**Betaine aldehyde dehydrogenase (SAOUHSC_02933) in Staphylococcus aureus [Q2FV10]**

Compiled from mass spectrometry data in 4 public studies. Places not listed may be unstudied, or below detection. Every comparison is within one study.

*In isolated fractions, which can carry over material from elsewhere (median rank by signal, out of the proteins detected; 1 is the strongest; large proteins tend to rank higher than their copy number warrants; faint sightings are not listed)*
cultured cells, culture medium [no. 160 of 590 (1 study)]

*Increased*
A549 cell infection environment vs TSB medium [ciprofloxacin-sensitive Staphylococcus aureus (strain NCTC 8325 background)]: 2-fold (n=3)
3.13 µM I16 vs DMSO, exponential phase [Staphylococcus aureus NCTC 8325 cultures in exponential growth phase]: 1.8-fold (n=3)

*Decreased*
monensin-resistant mutant 1 vs susceptible parent strain [Staphylococcus aureus USA300 JE2 strains grown in Mueller-Hinton broth]: 1.4-fold (n=2)
monensin-resistant mutant 2 vs susceptible parent strain [Staphylococcus aureus USA300 JE2 strains grown in Mueller-Hinton broth]: 2.7-fold (n=2)
monensin-resistant mutant 3 vs susceptible parent strain [Staphylococcus aureus USA300 JE2 strains grown in Mueller-Hinton broth]: 2.7-fold (n=2)
monensin-resistant mutant 4 vs susceptible parent strain [Staphylococcus aureus USA300 JE2 strains grown in Mueller-Hinton broth]: 3.2-fold (n=2)